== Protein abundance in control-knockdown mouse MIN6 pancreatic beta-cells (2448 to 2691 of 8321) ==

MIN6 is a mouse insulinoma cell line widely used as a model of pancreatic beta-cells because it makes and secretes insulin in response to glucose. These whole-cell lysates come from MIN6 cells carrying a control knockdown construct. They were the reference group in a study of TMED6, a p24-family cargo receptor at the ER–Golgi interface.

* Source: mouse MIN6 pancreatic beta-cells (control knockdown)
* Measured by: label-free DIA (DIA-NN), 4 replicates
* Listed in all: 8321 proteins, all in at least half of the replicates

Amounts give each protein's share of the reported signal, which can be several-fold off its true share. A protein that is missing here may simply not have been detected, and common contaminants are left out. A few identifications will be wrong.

Sbds (Ribosome maturation protein SBDS): 77 ppm; Cpeb1 (Cytoplasmic polyadenylation element-binding protein 1): 77 ppm; Neil3 (Endonuclease 8-like 3): 77 ppm; Atp6v1d (V-type proton ATPase subunit D): 77 ppm; Psmg2 (Proteasome assembly chaperone 2): 77 ppm; Hgsnat (Heparan-alpha-glucosaminide N-acetyltransferase): 77 ppm; Tcea1 (Transcription elongation factor A protein 1): 77 ppm; Cenpe (Centromere protein E): 77 ppm; Alad (Delta-aminolevulinic acid dehydratase): 77 ppm; Mrpl53 (Large ribosomal subunit protein mL53): 77 ppm; Ube2d1 (Ubiquitin-conjugating enzyme E2 D1): 77 ppm; Fam177a1 (Protein FAM177A1): 77 ppm; Irs2 (Insulin receptor substrate 2): 77 ppm; Uba2 (SUMO-activating enzyme subunit 2): 77 ppm; Lman2l (VIP36-like protein): 77 ppm; Ate1 (Arginyl-tRNA--protein transferase 1): 77 ppm; Acot9 (Acyl-coenzyme A thioesterase 9, mitochondrial): 77 ppm; Gbe1 (1,4-alpha-glucan-branching enzyme): 77 ppm; Cmc2 (COX assembly mitochondrial protein 2 homolog): 77 ppm; Sdf4 (45 kDa calcium-binding protein): 77 ppm; Slx9 (Ribosome biogenesis protein SLX9 homolog): 77 ppm; Bahd1 (Bromo adjacent homology domain-containing 1 protein): 77 ppm; Celf1 (CUGBP Elav-like family member 1): 77 ppm; Trim35 (E3 ubiquitin-protein ligase TRIM35): 77 ppm.
Afg3l1 (Mitochondrial inner membrane m-AAA protease component AFG3L1): 77 ppm; Nbea (Neurobeachin): 77 ppm; Utp18 (U3 small nucleolar RNA-associated protein 18 homolog): 77 ppm; Dctn4 (Dynactin subunit 4): 77 ppm; Rimbp2 (RIMS binding protein 2): 77 ppm; Ddx21 (Nucleolar RNA helicase 2): 77 ppm; Trip4 (Activating signal cointegrator 1): 77 ppm; Kras (GTPase KRas): 77 ppm; Pigt (GPI-anchor transamidase component PIGT): 77 ppm; Sorbs1 (Sorbin and SH3 domain containing 1): 77 ppm; Cacybp (Calcyclin-binding protein): 77 ppm; Pds5a (Sister chromatid cohesion protein PDS5 homolog A): 77 ppm; Efl1 (Elongation factor-like GTPase 1): 77 ppm; Bzw2 (eIF5-mimic protein 1): 77 ppm; Atp6v1g2 (V-type proton ATPase subunit G 2): 77 ppm; Ssbp2/Ssbp3 (Single-stranded DNA-binding protein 2): 77 ppm; Fbxo30 (F-box only protein 30): 77 ppm; Rabl6 (Rab-like protein 6): 77 ppm; Mettl16 (RNA N(6)-adenosine-methyltransferase METTL16): 77 ppm; Ppp1r21 (Protein phosphatase 1 regulatory subunit 21): 76 ppm; Blvra (Biliverdin reductase A): 76 ppm; Arl6ip1 (ADP-ribosylation factor-like protein 6-interacting protein 1): 76 ppm; Arap1 (Arf-GAP with Rho-GAP domain, ANK repeat and PH domain-containing protein 1): 76 ppm; Dcx (Neuronal migration protein doublecortin): 76 ppm.
Cbr3 (Carbonyl reductase [NADPH] 3): 76 ppm; Upf1 (Regulator of nonsense transcripts 1): 76 ppm; Nol10 (Nucleolar protein 10): 76 ppm; Lbr (Delta(14)-sterol reductase LBR): 76 ppm; Pxk (PX domain-containing protein kinase-like protein): 76 ppm; Slc25a15 (Mitochondrial ornithine transporter 1): 76 ppm; Armcx2 (Armadillo repeat-containing X-linked protein 2): 76 ppm; Akr1e2 (1,5-anhydro-D-fructose reductase): 76 ppm; Neo1 (Neogenin): 76 ppm; Cnn3 (Calponin-3): 76 ppm; Cbr4 (3-oxoacyl-[acyl-carrier-protein] reductase): 76 ppm; Srsf10 (Serine/arginine-rich splicing factor 10): 76 ppm; Gpatch4 (G patch domain-containing protein 4): 76 ppm; Agl (Glycogen debranching enzyme): 76 ppm; Dnajc7 (DnaJ homolog subfamily C member 7): 76 ppm; Rab9b (Ras-related protein Rab-9B): 76 ppm; Oasl1 (2'-5'-oligoadenylate synthase-like protein 1): 76 ppm; Aimp2 (Aminoacyl tRNA synthase complex-interacting multifunctional protein 2): 76 ppm; Wdr24 (GATOR2 complex protein WDR24): 75 ppm; Ccnk (Cyclin-K): 75 ppm; Ndufaf7 (Protein arginine methyltransferase NDUFAF7, mitochondrial): 75 ppm; Cpd (Carboxypeptidase D): 75 ppm; C2cd5 (C2 calcium-dependent domain containing 5): 75 ppm; Sptlc2 (Serine palmitoyltransferase 2): 75 ppm.
Mrps9 (Small ribosomal subunit protein uS9m): 75 ppm; Galnt14 (Polypeptide N-acetylgalactosaminyltransferase): 75 ppm; Me1 (NADP-dependent malic enzyme): 75 ppm; Hagh (Hydroxyacylglutathione hydrolase, mitochondrial): 75 ppm; Pdk1 ([Pyruvate dehydrogenase (acetyl-transferring)] kinase isozyme 1, mitochondrial): 75 ppm; Snx9 (Sorting nexin-9): 75 ppm; Shank2 (SH3 and multiple ankyrin repeat domains protein 2): 75 ppm; Fhod3 (FH1/FH2 domain-containing protein 3): 75 ppm; Alg9 (Alpha-1,2-mannosyltransferase ALG9): 75 ppm; Rfc3 (Replication factor C subunit 3): 75 ppm; Qsox1 (Sulfhydryl oxidase 1): 75 ppm; Snx30 (Sorting nexin-30): 75 ppm; Mark2 (Serine/threonine-protein kinase MARK2): 75 ppm; Chd1l (Chromodomain-helicase-DNA-binding protein 1-like): 75 ppm; Mapk3 (Mitogen-activated protein kinase 3): 75 ppm; Golph3l (Golgi phosphoprotein 3-like): 75 ppm; Ube2c (Ubiquitin-conjugating enzyme E2 C): 75 ppm; Gba2 (Non-lysosomal glucosylceramidase): 75 ppm; Trim41 (E3 ubiquitin-protein ligase TRIM41): 74 ppm; Carmil2 (Capping protein regulator and myosin 1 linker 2): 74 ppm; Ctnnbl1 (Beta-catenin-like protein 1): 74 ppm; Mtmr2 (Phosphatidylinositol-3,5-bisphosphate 3-phosphatase MTMR2): 74 ppm; Ergic2 (Endoplasmic reticulum-Golgi intermediate compartment protein 2): 74 ppm; Washc2 (WASH complex subunit 2): 74 ppm.
Auh (Methylglutaconyl-CoA hydratase, mitochondrial): 74 ppm; Adar (Double-stranded RNA-specific adenosine deaminase): 74 ppm; Ap1s2 (AP-1 complex subunit sigma-2): 74 ppm; Golim4 (Golgi integral membrane protein 4): 74 ppm; Ubtf (Upstream binding transcription factor, RNA polymerase I): 74 ppm; Dhx36 (ATP-dependent DNA/RNA helicase DHX36): 74 ppm; Itpkb (Kinase): 74 ppm; Elovl1 (Very long chain fatty acid elongase 1): 74 ppm; Stag1 (Cohesin subunit SA-1): 74 ppm; Fam167a (Protein FAM167A): 74 ppm; Rhpn2 (Rhophilin-2): 74 ppm; Actl6a (Actin-like protein 6A): 74 ppm; Terf2 (Telomeric repeat-binding factor 2): 74 ppm; Eif1ax (Eukaryotic translation initiation factor 1A, X-chromosomal): 74 ppm; Acvr1c (Activin receptor type-1C): 74 ppm; Arl2 (ADP-ribosylation factor-like protein 2): 74 ppm; Nprl2 (GATOR1 complex protein NPRL2): 74 ppm; Anks1a (Ankyrin repeat and SAM domain-containing protein 1A): 74 ppm; Mgat2 (Alpha-1,6-mannosyl-glycoprotein 2-beta-N-acetylglucosaminyltransferase): 74 ppm; Taf11 (Transcription initiation factor TFIID subunit 11): 74 ppm; Sipa1 (Signal-induced proliferation associated gene 1): 74 ppm; Fam3c (Protein FAM3C): 74 ppm; Fnbp4 (Formin-binding protein 4): 74 ppm; Nudc (Nuclear migration protein nudC): 74 ppm.
Rictor (Rapamycin-insensitive companion of mTOR): 74 ppm; Xpr1 (Solute carrier family 53 member 1): 74 ppm; Lamtor2 (Ragulator complex protein LAMTOR2): 74 ppm; Naxd (ATP-dependent (S)-NAD(P)H-hydrate dehydratase): 74 ppm; Plppr4 (Phospholipid phosphatase-related protein type 4): 74 ppm; Ddx31 (ATP-dependent DNA helicase DDX31): 74 ppm; Mcts2 (Malignant T-cell-amplified sequence 2): 74 ppm; Glyr1 (Cytokine-like nuclear factor N-PAC): 73 ppm; Pxdn (Peroxidasin homolog): 73 ppm; Pex11b (Peroxisomal membrane protein 11B): 73 ppm; Nrdc (Nardilysin): 73 ppm; Epn1 (Epsin-1): 73 ppm; Rab11fip1 (RAB11 family interacting protein 1 (class I)): 73 ppm; Pin1 (Peptidyl-prolyl cis-trans isomerase NIMA-interacting 1): 73 ppm; Diablo (Diablo IAP-binding mitochondrial protein): 73 ppm; Gxylt1 (Glucoside xylosyltransferase 1): 73 ppm; Apmap (Adipocyte plasma membrane-associated protein): 73 ppm; Ift74 (Intraflagellar transport protein 74 homolog): 73 ppm; Vps13b (Intermembrane lipid transfer protein VPS13B): 73 ppm; Cdh2 (Cadherin-2): 73 ppm; Nqo1 (NAD(P)H dehydrogenase [quinone] 1): 73 ppm; Calu (Calumenin): 73 ppm; Ptprn2 (Receptor-type tyrosine-protein phosphatase N2): 73 ppm; Fxr2 (FMR1 autosomal homolog 2): 73 ppm.
Tfcp2 (Alpha-globin transcription factor CP2): 73 ppm; Vps4a (Vacuolar protein sorting-associated protein 4A): 73 ppm; Vkorc1l1 (Vitamin K epoxide reductase complex subunit 1-like protein 1): 73 ppm; Csde1 (Cold shock domain-containing protein E1): 73 ppm; Ddx24 (ATP-dependent RNA helicase DDX24): 73 ppm; Agps (Alkyldihydroxyacetonephosphate synthase, peroxisomal): 73 ppm; Mindy1 (Ubiquitin carboxyl-terminal hydrolase MINDY-1): 73 ppm; Pdss2 (All trans-polyprenyl-diphosphate synthase PDSS2): 73 ppm; Pus10 (tRNA pseudouridine synthase Pus10): 73 ppm; Apeh (Acylamino-acid-releasing enzyme): 73 ppm; Nars2 (Asparaginyl-tRNA synthetase): 73 ppm; Nmt1 (Glycylpeptide N-tetradecanoyltransferase 1): 73 ppm; Mphosph10 (U3 small nucleolar ribonucleoprotein protein MPP10): 73 ppm; Aurkb (Aurora kinase B): 73 ppm; Bax (Apoptosis regulator BAX): 72 ppm; Pigx (GPI alpha-1,4-mannosyltransferase I, stabilizing subunit): 72 ppm; Cep131 (Centrosomal protein of 131 kDa): 72 ppm; Asap1 (Arf-GAP with SH3 domain, ANK repeat and PH domain-containing protein 1): 72 ppm; Dnajc1 (DnaJ homolog subfamily C member 1): 72 ppm; Coro7 (Coronin-7): 72 ppm; Adnp (Activity-dependent neuroprotector homeobox protein): 72 ppm; Trim56 (RING-type E3 ubiquitin transferase): 72 ppm; Pggt1b (Geranylgeranyl transferase type-1 subunit beta): 72 ppm; Atxn2l (Ataxin-2-like protein): 72 ppm.
Ppl (Periplakin): 72 ppm; Emc8 (ER membrane protein complex subunit 8): 72 ppm; Zfp871 (Zinc finger protein 871): 72 ppm; Egfr (Epidermal growth factor receptor): 72 ppm; Urb1 (Nucleolar pre-ribosomal-associated protein 1): 72 ppm; Adk (Adenosine kinase): 72 ppm; Rpa3 (Replication protein A 14 kDa subunit): 72 ppm; Nup107 (Nuclear pore complex protein Nup107): 72 ppm; Rxra (Retinoic acid receptor RXR-alpha): 72 ppm; Tnrc6b (Trinucleotide repeat-containing gene 6B protein): 72 ppm; Nubp2 (Cytosolic Fe-S cluster assembly factor NUBP2): 72 ppm; Dhodh (Dihydroorotate dehydrogenase (quinone), mitochondrial): 72 ppm; Rnf141 (RING finger protein 141): 72 ppm; Slc30a9 (Proton-coupled zinc antiporter SLC30A9, mitochondrial): 72 ppm; Stx17 (Syntaxin-17): 72 ppm; Nt5c2 (Cytosolic purine 5'-nucleotidase): 72 ppm; Mafa (Transcription factor MafA): 72 ppm; Ctdspl2 (CTD small phosphatase-like protein 2): 72 ppm; Nifk (MKI67 FHA domain-interacting nucleolar phosphoprotein): 72 ppm; Smpdl3a (Cyclic GMP-AMP phosphodiesterase SMPDL3A): 72 ppm; Mrps35 (Mitochondrial ribosomal protein S35): 72 ppm; Txndc15 (Thioredoxin domain-containing protein 15): 72 ppm; Gnb5 (Guanine nucleotide-binding protein subunit beta-5): 71 ppm; Cnnm2 (Metal transporter CNNM2): 71 ppm.
Tmem14c (Transmembrane protein 14C): 71 ppm; Acadsb (Short/branched chain specific acyl-CoA dehydrogenase, mitochondrial): 71 ppm; Smarcc1 (SWI/SNF complex subunit SMARCC1): 71 ppm; Os9 (Protein OS-9): 71 ppm; Fam20b (Glycosaminoglycan xylosylkinase): 71 ppm; Fam50a (Protein FAM50A): 71 ppm; Tvp23b (Golgi apparatus membrane protein TVP23 homolog B): 71 ppm; Dop1a (Protein DOP1A): 71 ppm; Cdc42bpg (Serine/threonine-protein kinase MRCK gamma): 71 ppm; Clpb (Mitochondrial disaggregase): 71 ppm; Msh6 (DNA mismatch repair protein Msh6): 71 ppm; Tpp1 (Tripeptidyl-peptidase 1): 71 ppm; Mtmr7 (Phosphatidylinositol-3-phosphate phosphatase MTMR7): 71 ppm; Tbc1d20 (TBC1 domain family member 20): 71 ppm; Slc38a10 (Solute carrier family 38 member 10): 71 ppm; Prc1 (Protein regulator of cytokinesis 1): 71 ppm; Poc1a (POC1 centriolar protein homolog A): 71 ppm; Pcid2 (PCI domain-containing protein 2): 71 ppm; Coq8a (Atypical kinase COQ8A, mitochondrial): 71 ppm; Kmt2b (Histone-lysine N-methyltransferase 2B): 71 ppm; Tln2 (Talin 2): 71 ppm; Smarcd1 (SWI/SNF-related matrix-associated actin-dependent regulator of chromatin subfamily D member 1): 71 ppm; Foxk2 (Forkhead box protein K2): 71 ppm; Tinf2 (Terf1 (TRF1)-interacting nuclear factor 2): 71 ppm.
Wdfy1 (WD repeat and FYVE domain-containing protein 1): 71 ppm; Dcaf11 (DDB1- and CUL4-associated factor 11): 70 ppm; Luc7l2 (Putative RNA-binding protein Luc7-like 2): 70 ppm; Lamtor5 (Ragulator complex protein LAMTOR5): 70 ppm; Mgme1 (Mitochondrial genome maintenance exonuclease 1): 70 ppm; Ipo7 (Importin-7): 70 ppm; Dnaja3 (DnaJ homolog subfamily A member 3, mitochondrial): 70 ppm; Chchd6 (MICOS complex subunit Mic25): 70 ppm; Rabgef1 (Rab5 GDP/GTP exchange factor): 70 ppm; Gfm2 (Ribosome-releasing factor 2, mitochondrial): 70 ppm; Ylpm1 (YLP motif containing 1): 70 ppm; Hsd17b8 ((3R)-3-hydroxyacyl-CoA dehydrogenase): 70 ppm; Nfasc (Neurofascin): 70 ppm; Camsap2 (Calmodulin-regulated spectrin-associated protein 2): 70 ppm; Rab9a (Ras-related protein Rab-9A): 70 ppm; Rbmx2 (RNA-binding motif protein, X-linked 2): 70 ppm; Ube2o ((E3-independent) E2 ubiquitin-conjugating enzyme UBE2O): 70 ppm; Aqr (RNA helicase aquarius): 70 ppm; Elavl3 (ELAV-like protein 3): 70 ppm; Scnm1 (Sodium channel modifier 1): 70 ppm; Rufy2 (RUN and FYVE domain-containing protein 2): 70 ppm; Spout1 (28S rRNA (uridine-N(3))-methyltransferase): 70 ppm; Mif4gd (MIF4G domain-containing protein): 70 ppm; Macrod1 (ADP-ribose glycohydrolase MACROD1): 70 ppm.
R3hdm2 (R3H domain-containing protein 2): 70 ppm; Dnaja2 (DnaJ homolog subfamily A member 2): 70 ppm; Nae1 (NEDD8-activating enzyme E1 regulatory subunit): 70 ppm; Ncbp1 (Nuclear cap-binding protein subunit 1): 70 ppm.